**Gallus gallus RFX3, RFX-type winged-helix domain-containing protein**

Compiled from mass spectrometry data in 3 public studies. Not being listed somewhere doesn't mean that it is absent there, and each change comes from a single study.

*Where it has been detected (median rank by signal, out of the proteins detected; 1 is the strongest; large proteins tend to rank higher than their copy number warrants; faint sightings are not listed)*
- midbrain: #1400 of 5800 (1 study)
- DT40 cells: #3400 of 6100 (1 study)
- chondrogenic micromass culture: #3900 of 5900 (1 study)

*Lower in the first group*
- day 15 vs day 1 of chondrogenic culture, in chondrogenic micromass cultures from chicken embryonic limb bud chondroprogenitor cells: quantified only in Day 1 (n=3)
- day 6 vs day 1 of chondrogenic culture, in chondrogenic micromass cultures from chicken embryonic limb bud chondroprogenitor cells: 1.6× (n=3)